## Mitochondrial glutamate carrier 1 (SLC25A22) in Bos taurus

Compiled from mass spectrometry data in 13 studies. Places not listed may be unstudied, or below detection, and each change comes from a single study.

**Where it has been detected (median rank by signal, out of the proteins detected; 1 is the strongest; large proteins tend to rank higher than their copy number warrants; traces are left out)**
- cerebral cortex  #240 of 1200 (1 study)
- 4-6 cell embryo  #500 of 1600 (1 study)
- blastocyst  #570 of 2200 (2 studies, 480 to 660)
- 8-12 cell embryo  #530 of 1600 (1 study)
- oocytes  #420 of 840 (1 study)
- embryo  #610 of 1700 (1 study)
- arcuate nucleus  #1100 of 4300 (1 study)
- sperm  #940 of 1700 (3 studies, 820 to 960)
- kidney  #1800 of 5200 (1 study)
- MDBK cells (Bos taurus with Caprine alphaherpesvirus 1)  #1800 of 3100 (1 study)
- MDBK cells  #1900 of 3100 (1 study)

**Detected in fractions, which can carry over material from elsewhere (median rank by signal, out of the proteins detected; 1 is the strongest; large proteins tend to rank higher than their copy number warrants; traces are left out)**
- retinal rod outer segment discs, membranes  #48 of 380 (1 study)
- rod outer segments, membranes  #340 of 2900 (1 study)